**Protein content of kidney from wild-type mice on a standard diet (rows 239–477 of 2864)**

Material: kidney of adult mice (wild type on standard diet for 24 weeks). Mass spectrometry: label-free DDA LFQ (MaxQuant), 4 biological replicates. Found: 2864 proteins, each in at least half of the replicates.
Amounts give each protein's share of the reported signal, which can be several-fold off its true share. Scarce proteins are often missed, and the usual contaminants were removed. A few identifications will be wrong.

Gene	Description	Share (%)	Seen in
Hibadh	3-hydroxyisobutyrate dehydrogenase, mitochondrial	0.09	4/4
Aadat	Kynurenine/alpha-aminoadipate aminotransferase, mitochondrial	0.09	4/4
Fmnl1	Formin-like protein 1	0.09	2/4
Abat	4-aminobutyrate aminotransferase, mitochondrial	0.089	4/4
Mtnd5	NADH-ubiquinone oxidoreductase chain 5	0.089	4/4
Crot	Peroxisomal carnitine O-octanoyltransferase	0.089	4/4
Ahcy	Adenosylhomocysteinase	0.089	4/4
Hspa5	Endoplasmic reticulum chaperone BiP	0.089	4/4
Gstm5	Glutathione S-transferase Mu 5	0.088	4/4
Grhpr	Glyoxylate reductase/hydroxypyruvate reductase	0.088	4/4
Ddah1	N(G),N(G)-dimethylarginine dimethylaminohydrolase 1	0.088	4/4
Tufm	Elongation factor Tu, mitochondrial	0.088	4/4
Cndp2	Cytosolic non-specific dipeptidase	0.087	4/4
Immt	MICOS complex subunit Mic60	0.087	4/4
Tpm3	Tropomyosin 3, gamma	0.087	4/4
Hint1	Adenosine 5'-monophosphoramidase HINT1	0.087	4/4
Ndufb9	NADH dehydrogenase [ubiquinone] 1 beta subcomplex subunit 9	0.087	4/4
Gm20441	glutathione transferase	0.087	4/4
Cyb5b	Cytochrome b5 type B	0.087	4/4
Pdhb	Pyruvate dehydrogenase E1 component subunit beta, mitochondrial	0.086	4/4
Adh5	Alcohol dehydrogenase class-3	0.085	4/4
Ttn	Titin	0.085	3/4
Ndufs1	NADH-ubiquinone oxidoreductase 75 kDa subunit, mitochondrial	0.085	4/4
Aqp1	Aquaporin-1	0.085	4/4
Atp5mk	ATP synthase F(0) complex subunit k, mitochondrial	0.085	4/4
Aco1	Cytoplasmic aconitate hydratase	0.084	4/4
Phb2	Prohibitin-2	0.084	4/4
Gpd1	Glycerol-3-phosphate dehydrogenase [NAD(+)], cytoplasmic	0.084	4/4
Gdi2	Rab GDP dissociation inhibitor beta	0.083	4/4
Prdx3	Thioredoxin-dependent peroxide reductase, mitochondrial	0.082	4/4
Grn	Progranulin	0.082	4/4
Hgd	Homogentisate 1,2-dioxygenase	0.082	4/4
Sucla2	Succinate--CoA ligase [ADP-forming] subunit beta, mitochondrial	0.082	4/4
Acadvl	Very long-chain specific acyl-CoA dehydrogenase, mitochondrial	0.082	4/4
P4hb	Protein disulfide-isomerase	0.082	4/4
Mms19	MMS19 nucleotide excision repair protein homolog	0.082	3/4
Aldh7a1	Alpha-aminoadipic semialdehyde dehydrogenase	0.082	4/4
Miox	Inositol oxygenase	0.081	4/4
Ak2	Adenylate kinase 2, mitochondrial	0.081	4/4
Aass	Alpha-aminoadipic semialdehyde synthase, mitochondrial	0.081	4/4
Cryzl2	Quinone oxidoreductase-like protein 2	0.079	4/4
Atp6v1b2	V-type proton ATPase subunit B, brain isoform	0.079	4/4
Pzp	Pregnancy zone protein	0.079	4/4
Atp5mj	ATP synthase F(0) complex subunit j, mitochondrial	0.079	4/4
Acadsb	Short/branched chain specific acyl-CoA dehydrogenase, mitochondrial	0.079	4/4
Pdia3	Protein disulfide-isomerase A3	0.078	4/4
Amacr	Alpha-methylacyl-CoA racemase	0.078	4/4
Msra	Mitochondrial peptide methionine sulfoxide reductase	0.078	4/4
Mtfr1l	Mitochondrial fission regulator 1-like	0.077	4/4
Calr	Calreticulin	0.077	4/4
S100a11	Protein S100-A11	0.076	4/4
Bpnt1	3'(2'),5'-bisphosphate nucleotidase 1	0.076	4/4
Apoa1	Apolipoprotein A-I	0.075	4/4
Entpd5	Ectonucleoside triphosphate diphosphohydrolase 5	0.075	4/4
Kgd4	Alpha-ketoglutarate dehydrogenase component 4	0.075	4/4
Rplp2	Large ribosomal subunit protein P2	0.075	4/4
Acsm3	Acyl-coenzyme A synthetase ACSM3, mitochondrial	0.075	4/4
Rps12	Small ribosomal subunit protein eS12	0.075	4/4
Vdac3	Non-selective voltage-gated ion channel VDAC3	0.074	4/4
Sfxn1	Sideroflexin-1	0.074	4/4
Rps5	Small ribosomal subunit protein uS7	0.074	4/4
Nup210	Nuclear pore membrane glycoprotein 210	0.074	4/4
Prdx6	Peroxiredoxin-6	0.074	4/4
Atp6v1e1	V-type proton ATPase subunit E 1	0.073	4/4
Bdh2	Dehydrogenase/reductase SDR family member 6	0.072	4/4
Pgam2	Phosphoglycerate mutase 2	0.072	4/4
Acy1	Aminoacylase-1	0.071	4/4
Sult1d1	Sulfotransferase 1 family member D1	0.071	4/4
Mep1b	Meprin A subunit beta	0.071	4/4
Anxa2	Annexin A2	0.071	4/4
Rap1a	Ras-related protein Rap-1A	0.07	4/4
Hspg2	Basement membrane-specific heparan sulfate proteoglycan core protein	0.07	4/4
Ilf3	Interleukin enhancer-binding factor 3	0.07	4/4
Phb1	Prohibitin 1	0.07	4/4
Agps	Alkyldihydroxyacetonephosphate synthase, peroxisomal	0.07	4/4
Arpc1a	Actin-related protein 2/3 complex subunit 1A	0.069	4/4
Dhrs4	Dehydrogenase/reductase SDR family member 4	0.069	4/4
H3-3a/H3-5	Histone H3.3	0.069	4/4
Ezr	Ezrin	0.068	4/4
Psmc5	26S proteasome regulatory subunit 8	0.068	4/4
Serpina3k	Serine protease inhibitor A3K	0.068	4/4
Arf1/Arf3/Arf2	ADP-ribosylation factor 1	0.067	4/4
Tuba1a/Tuba3a	Tubulin alpha-1A chain	0.067	4/4
Slc25a13	Electrogenic aspartate/glutamate antiporter SLC25A13, mitochondrial	0.067	4/4
Acot13	Acyl-coenzyme A thioesterase 13	0.066	4/4
Tmt1a	Methyltransferase like 7A1	0.066	4/4
Chdh	Choline dehydrogenase, mitochondrial	0.066	4/4
Arpc4	Actin-related protein 2/3 complex subunit 4	0.065	4/4
Ndufv2	NADH dehydrogenase [ubiquinone] flavoprotein 2, mitochondrial	0.065	4/4
Ndufs6	NADH dehydrogenase [ubiquinone] iron-sulfur protein 6, mitochondrial	0.065	4/4
Spr	Sepiapterin reductase	0.065	4/4
Dao	D-amino-acid oxidase	0.065	4/4
Ndufb4	NADH dehydrogenase [ubiquinone] 1 beta subcomplex subunit 4	0.064	4/4
Ethe1	Persulfide dioxygenase ETHE1, mitochondrial	0.064	4/4
Abcg2	Broad substrate specificity ATP-binding cassette transporter ABCG2	0.063	4/4
Hnrnpa2b1	Heterogeneous nuclear ribonucleoproteins A2/B1	0.063	4/4
Serpina1c/Serpina1a	Alpha-1-antitrypsin 1-3	0.063	4/4
Pdha1	Pyruvate dehydrogenase E1 component subunit alpha, somatic form, mitochondrial	0.063	4/4
Fabp3	Fatty acid-binding protein, heart	0.063	4/4
Pepd	Xaa-Pro dipeptidase	0.062	4/4
Gnb1	Guanine nucleotide-binding protein G(I)/G(S)/G(T) subunit beta-1	0.062	4/4
Hnrnpa3	Heterogeneous nuclear ribonucleoprotein A3	0.061	4/4
Cda	Cytidine deaminase	0.061	4/4
Mtarc2	Mitochondrial amidoxime reducing component 2	0.061	4/4
Lypla1	Acyl-protein thioesterase 1	0.061	4/4
Slc4a4	Anion exchange protein	0.061	4/4
Pah	Phenylalanine-4-hydroxylase	0.061	4/4
Hmgb1	High mobility group protein B1	0.061	4/4
Ugt1a7	UDP-glucuronosyltransferase 1A7	0.06	4/4
Slc5a2	Sodium/glucose cotransporter 2	0.06	4/4
Pfn1	Profilin-1	0.06	4/4
Uqcrq	Cytochrome b-c1 complex subunit 8	0.06	4/4
Mup14	Major urinary protein 12	0.06	4/4
Cstb	Cystatin-B	0.059	4/4
Ndufv1	NADH dehydrogenase [ubiquinone] flavoprotein 1, mitochondrial	0.058	4/4
Pccb	Propionyl-CoA carboxylase beta chain, mitochondrial	0.058	4/4
Cpt2	Carnitine O-palmitoyltransferase 2, mitochondrial	0.058	4/4
Slc17a3		0.058	4/4
Adhfe1	Hydroxyacid-oxoacid transhydrogenase, mitochondrial	0.058	4/4
Dpep1	Dipeptidase 1	0.058	4/4
Acad10	Acyl-CoA dehydrogenase family member 10	0.058	4/4
Nherf1	Na(+)/H(+) exchange regulatory cofactor NHE-RF1	0.058	4/4
Ndufs5	NADH dehydrogenase [ubiquinone] iron-sulfur protein 5	0.058	4/4
Hspa12a	Heat shock 70 kDa protein 12A	0.057	4/4
Chchd3	MICOS complex subunit Mic19	0.057	4/4
Ces1d	Carboxylesterase 1D	0.057	4/4
Rab11b	Ras-related protein Rab-11B	0.057	4/4
Atox1	Copper transport protein ATOX1	0.057	4/4
Eif5a	Eukaryotic translation initiation factor 5A-1	0.057	4/4
Qdpr	Dihydropteridine reductase	0.057	4/4
Etfdh	Electron transfer flavoprotein-ubiquinone oxidoreductase, mitochondrial	0.057	4/4
Rplp1	Large ribosomal subunit protein P1	0.057	4/4
Ftl1	Ferritin light chain 1	0.057	4/4
Rtn3	Reticulon-3	0.056	4/4
Sypl1	Synaptophysin like 1	0.056	4/4
Hsd17b4	Peroxisomal multifunctional enzyme type 2	0.056	4/4
Pcca	Propionyl-CoA carboxylase alpha chain, mitochondrial	0.056	4/4
Cpt1a	Carnitine O-palmitoyltransferase 1, liver isoform	0.056	4/4
Kank3	KN motif and ankyrin repeat domain-containing protein 3	0.056	3/4
Pitpna	Phosphatidylinositol transfer protein alpha isoform	0.056	4/4
Ndufa5	NADH dehydrogenase [ubiquinone] 1 alpha subcomplex subunit 5	0.056	4/4
Cbr1	Carbonyl reductase [NADPH] 1	0.055	4/4
Eci3	Enoyl-CoA delta isomerase 3, peroxisomal	0.055	4/4
Cmbl	Carboxymethylenebutenolidase homolog	0.055	4/4
Rab14	Ras-related protein Rab-14	0.055	4/4
Dlst	Dihydrolipoyllysine-residue succinyltransferase component of 2-oxoglutarate dehydrogenase complex, mitochondrial	0.055	4/4
Mtch2	Mitochondrial carrier homolog 2	0.055	4/4
Fis1	Mitochondrial fission 1 protein	0.055	4/4
Hspa4	Heat shock 70 kDa protein 4	0.054	4/4
Idh3g	Isocitrate dehydrogenase [NAD] subunit gamma 1, mitochondrial	0.054	4/4
Mta2	Metastasis-associated protein MTA2	0.053	4/4
Acsl1	Long-chain-fatty-acid--CoA ligase 1	0.053	4/4
Ndufa6	NADH dehydrogenase [ubiquinone] 1 alpha subcomplex subunit 6	0.053	4/4
Rps7	Small ribosomal subunit protein eS7	0.053	4/4
Got1	Aspartate aminotransferase, cytoplasmic	0.053	4/4
Hnrnpu	Heterogeneous nuclear ribonucleoprotein U	0.053	4/4
Snx1	Sorting nexin-1	0.053	4/4
Col6a1	Collagen alpha-1(VI) chain	0.053	4/4
Prdx2	Peroxiredoxin-2	0.052	4/4
Mccc2	Methylcrotonoyl-CoA carboxylase beta chain, mitochondrial	0.052	4/4
Itpr1	Inositol 1,4,5-trisphosphate-gated calcium channel ITPR1	0.052	4/4
Aifm1	Apoptosis-inducing factor 1, mitochondrial	0.052	4/4
Hsp90b1	Endoplasmin	0.052	4/4
Cops3	COP9 signalosome complex subunit 3	0.052	4/4
Dync2h1	Cytoplasmic dynein 2 heavy chain 1	0.052	3/4
Hsd17b8	(3R)-3-hydroxyacyl-CoA dehydrogenase	0.052	4/4
Hsd3b4	NADPH-dependent 3-keto-steroid reductase Hsd3b4	0.052	4/4
Tgm2	Protein-glutamine gamma-glutamyltransferase 2	0.052	4/4
Abcd3	ATP-binding cassette sub-family D member 3	0.052	4/4
Csad	Cysteine sulfinic acid decarboxylase	0.052	4/4
Acox2	Peroxisomal acyl-coenzyme A oxidase 2	0.051	4/4
Fuom	Fucose mutarotase	0.051	4/4
Lyz2	Lysozyme C-2	0.051	4/4
Gstt1	Glutathione S-transferase theta-1	0.051	4/4
Ndufc2	NADH dehydrogenase [ubiquinone] 1 subunit C2	0.051	4/4
Mug1	Murinoglobulin-1	0.051	4/4
Shmt2	Serine hydroxymethyltransferase, mitochondrial	0.05	4/4
Aarsd1	Alanyl-tRNA editing protein Aarsd1	0.05	4/4
Rhoa	Transforming protein RhoA	0.05	4/4
Mpc2	Mitochondrial pyruvate carrier 2	0.05	4/4
Dab2	Disabled homolog 2	0.049	4/4
Bcat2	Branched-chain-amino-acid aminotransferase, mitochondrial	0.049	4/4
Vcl	Vinculin	0.049	4/4
Nit2	Omega-amidase NIT2	0.049	4/4
Trmt61a	tRNA (adenine(58)-N(1))-methyltransferase catalytic subunit TRMT61A	0.049	2/4
Slc25a11	Mitochondrial 2-oxoglutarate/malate carrier protein	0.049	4/4
Rab6a/Rab6b	Ras-related protein Rab-6A	0.049	4/4
Ndufa13	NADH dehydrogenase [ubiquinone] 1 alpha subcomplex subunit 13	0.049	4/4
Lamc1	Laminin subunit gamma-1	0.049	4/4
Cox7c	Cytochrome c oxidase subunit 7C, mitochondrial	0.049	4/4
Hmgcl	Hydroxymethylglutaryl-CoA lyase, mitochondrial	0.048	4/4
Mccc1	Methylcrotonoyl-CoA carboxylase subunit alpha, mitochondrial	0.048	4/4
Ptges3	Prostaglandin E synthase 3	0.048	4/4
Tuba4a	Tubulin alpha-4A chain	0.048	4/4
Clic1	Chloride intracellular channel protein 1	0.048	4/4
Cct5	T-complex protein 1 subunit epsilon	0.047	4/4
Hadhb	Trifunctional enzyme subunit beta, mitochondrial	0.047	4/4
Dbt	Lipoamide acyltransferase component of branched-chain alpha-keto acid dehydrogenase complex, mitochondrial	0.047	4/4
Dlat	Dihydrolipoyllysine-residue acetyltransferase component of pyruvate dehydrogenase complex, mitochondrial	0.047	4/4
Hk1	Hexokinase-1	0.047	4/4
Acot4	Peroxisomal succinyl-coenzyme A thioesterase	0.047	4/4
Mtpn	Myotrophin	0.047	4/4
Tinag	Tubulointerstitial nephritis antigen-like	0.047	4/4
Rpl30	Large ribosomal subunit protein eL30	0.047	4/4
Asl	Argininosuccinate lyase	0.047	4/4
Ran	GTP-binding nuclear protein Ran	0.046	4/4
S100g	Protein S100-G	0.046	4/4
Hnrnpf	Heterogeneous nuclear ribonucleoprotein F	0.046	4/4
Dstn	Destrin	0.046	4/4
Slc12a1	Solute carrier family 12 member 1	0.046	4/4
Ndufs3	NADH dehydrogenase [ubiquinone] iron-sulfur protein 3, mitochondrial	0.046	4/4
Manba	Beta-mannosidase	0.046	2/4
Aldh3a2	Aldehyde dehydrogenase family 3 member A2	0.045	4/4
Fahd2a	Oxaloacetate tautomerase Fahd2a, mitochondrial	0.045	4/4
Xylb	Xylulose kinase	0.045	4/4
Mthfd1	C-1-tetrahydrofolate synthase, cytoplasmic	0.045	4/4
Cotl1	Coactosin-like protein	0.045	4/4
Haao	3-hydroxyanthranilate 3,4-dioxygenase	0.045	4/4
Acox3	Peroxisomal acyl-coenzyme A oxidase 3	0.045	4/4
Acot2	Acyl-coenzyme A thioesterase 2, mitochondrial	0.045	4/4
Pcbd1	Pterin-4-alpha-carbinolamine dehydratase	0.045	4/4
Apob	Apolipoprotein B-100	0.044	4/4
Ap1b1	AP-1 complex subunit beta-1	0.044	4/4
Mettl26	Methyltransferase-like 26	0.043	4/4
Cdc42	Cell division control protein 42 homolog	0.043	4/4
Rab1a	Ras-related protein Rab-1A	0.043	4/4
Pck1	Phosphoenolpyruvate carboxykinase, cytosolic [GTP]	0.043	4/4
Anpep	Aminopeptidase N	0.043	4/4
Pcbp1	Poly(rC)-binding protein 1	0.043	4/4
Gpx4	Phospholipid hydroperoxide glutathione peroxidase GPX4	0.043	4/4
Ndufa3	NADH dehydrogenase [ubiquinone] 1 alpha subcomplex subunit 3	0.043	4/4
Ak3	GTP:AMP phosphotransferase AK3, mitochondrial	0.043	4/4
Cth	Cystathionine gamma-lyase	0.043	4/4
Ndufb1	NADH dehydrogenase [ubiquinone] 1 beta subcomplex subunit 1	0.043	4/4
Hoga1	4-hydroxy-2-oxoglutarate aldolase, mitochondrial	0.043	4/4
Nit1	Deaminated glutathione amidase	0.042	4/4
Sfxn3	Sideroflexin-3	0.042	4/4
Tpp1	Tripeptidyl-peptidase 1	0.042	4/4
Hnrnpk	Heterogeneous nuclear ribonucleoprotein K	0.042	4/4